**TG 16:0_16:2_18:2**

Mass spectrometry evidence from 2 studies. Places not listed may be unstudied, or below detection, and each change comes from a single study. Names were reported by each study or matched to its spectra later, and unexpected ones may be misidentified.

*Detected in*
blood plasma (Homo sapiens): 1 study
MIA PaCa-2 cells (Homo sapiens): 1 study
PANC-1 cells (Homo sapiens): 1 study